## CLCA4 – Calcium-activated chloride channel regulator 4 in Homo sapiens

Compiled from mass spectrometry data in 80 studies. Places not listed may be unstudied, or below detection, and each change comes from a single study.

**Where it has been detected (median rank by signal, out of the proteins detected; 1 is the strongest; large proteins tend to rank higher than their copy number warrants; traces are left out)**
  decidua  #110 of 1900 (1 study)
  esophageal epithelium  #130 of 2500 (1 study)
  vagina (microbial community with Homo sapiens)  #72 of 520 (1 study)
  gut microbiome (microbial community with Homo sapiens)  #90 of 790 (1 study)
  choroid plexus organoids  #280 of 6300 (1 study)
  esophagus  #210 of 2800 (6 studies, 74 to 1000)
  uterine fluid  #300 of 2400 (1 study)
  craniopharyngioma  #480 of 5300 (1 study)
  saliva (microbial community with Homo sapiens)  #260 of 1100 (1 study)
  distal colon  #320 of 1600 (1 study)
  colon goblet cells  #700 of 6800 (1 study)
  proximal colon  #390 of 1600 (1 study)
  organotypic epidermis  #810 of 6700 (1 study)
  cervix  #230 of 460 (1 study)
  sputum  #470 of 1800 (3 studies, 340 to 1300)
  stool  #220 of 370 (1 study)
  colon organoids  #1000 of 7500 (1 study)
  skin organoid epidermis  #990 of 7100 (1 study)
  gingival crevicular fluid (Homo sapiens with microbial community)  #590 of 2500 (1 study)
  feces (microbial community with Homo sapiens)  #360 of 820 (3 studies, 52 to 660)
  saliva  #360 of 780 (10 studies, middle half 260 to 510)
  appendix  #600 of 2000 (1 study)
  rectal cancer  #870 of 4000 (1 study)
  buccal epithelial cells  #300 of 440 (1 study)
  stool microbiome (microbial community with Homo sapiens)  #400 of 720 (1 study)
  transplanted colon organoids  #1100 of 4700 (1 study)
  colon  #1100 of 4400 (5 studies, 350 to 3200)
  epidermis  #930 of 2100 (2 studies, 920 to 940)
  urothelial cells (Homo sapiens with BK polyomavirus)  #1900 of 7500 (1 study)
  bronchial epithelial cells  #1400 of 3700 (1 study)
  gingiva  #900 of 1400 (1 study)
  urinary bladder  #1600 of 4600 (1 study)
  colorectal tumor  #2500 of 10000 (1 study)
  urothelial cells  #2100 of 7500 (1 study)
  ascending colon  #1200 of 2300 (1 study)
  dental plaque (microbial community with Homo sapiens)  #1300 of 2500 (1 study)
  colon mucosa  #1700 of 3700 (4 studies, 1200 to 2200)
  urine  #1400 of 2300 (4 studies, 540 to 1800)
  municipal wastewater influent (microbial community with Homo sapiens)  #3300 of 9000 (1 study)
  skin  #3200 of 5300 (2 studies, 2800 to 3600)
  N/TERT-1 keratinocytes  #4300 of 6900 (1 study)
  head and neck squamous cell carcinoma tumor  #5600 of 9200 (1 study)

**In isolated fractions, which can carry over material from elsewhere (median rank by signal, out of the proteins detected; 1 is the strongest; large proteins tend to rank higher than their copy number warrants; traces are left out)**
  salivary pellicle, pellicle  #83 of 430 (1 study)
  MCF10A cells, extracellular vesicles  #180 of 1300 (2 studies, 110 to 250)
  saliva, extracellular vesicles  #290 of 1100 (1 study)

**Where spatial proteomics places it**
  nucleus (UniProt gives cell membrane and apical cell membrane)  NCI-H2009 cells

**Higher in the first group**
  albumin-depleted amniotic fluid from pregnant women; about 31-33 weeks vs about 20 weeks of gestation: 7.1× (n=7)
  albumin-depleted amniotic fluid from pregnant women; about 31-33 weeks vs about 26 weeks of gestation: 2.4× (n=7)
  extracellular vesicles isolated from human amniotic fluid; term vs second trimester gestation: 13× (n=6)
  differentiated epithelial cells of human colon organoids grown in vitro vs stem cells of human colon organoids grown in vitro; differentiated cells vs stem cells: 1.8× (n=3)
  goblet cells of human colon organoids grown in vitro vs stem cells of human colon organoids grown in vitro; goblet cells vs stem cells: 4.3× (n=3)
  early-stage non-small cell lung cancer tumours; squamous cell carcinoma vs adenocarcinoma: 3.6× (n=32)

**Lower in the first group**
  human 22Rv1 prostate cancer cells vs human RWPE-1 benign prostate epithelial cells; 22Rv1 prostate cancer cells vs benign RWPE-1 cells, both in MEM: quantified only in RWPE-1 MEM (n=3)
  primary normal human bronchial epithelial cells (NHBE) grown in culture; DZNep vs vehicle, SARS-CoV infected: 2.1× (n=6)
  primary normal human bronchial epithelial cells (NHBE) grown in culture; SARS-CoV-2 infection vs mock, both vehicle-treated: 3.3× (n=6)
  extracellular vesicles isolated from the interstitium of human colon tissue; colon tumour vs non-tumour mucosa: 9.8× (n=10)
  colon tissue from colorectal cancer patients; colorectal cancer tumor vs adjacent normal tissue: 3.4× (n=45)
  colorectal carcinoma tissue vs colorectal adenoma tissue; colorectal cancer vs adenoma: 6.2× (n=30)
  pan-cytokeratin-positive keratinocytes laser-microdissected from FFPE skin biopsies of people; DRESS vs healthy skin: 2.2× (n=5)
  esophageal biopsies from people; active eosinophilic esophagitis vs controls without active disease: 2.4× (n=15)
  esophageal biopsies from humans; Barrett's esophagus vs normal esophagus: 11× (n=5)
  esophageal epithelial biopsies from adults; eosinophilic esophagitis vs healthy control: 2.1× (n=10)
  laser-microdissected inner epidermis (excluding stratum corneum) of human skin biopsies; lesional vs non-lesional skin of psoriasis patients: 2.8× (n=8)
  laser-microdissected inner epidermis (excluding stratum corneum) of human skin biopsies; lesional psoriasis skin vs healthy control skin: 2.8× (n=8)
  human LNCaP prostate cancer cells vs human RWPE-1 benign prostate epithelial cells; LNCaP prostate cancer cells vs benign RWPE-1 cells, both in MEM: quantified only in RWPE-1 MEM (n=3)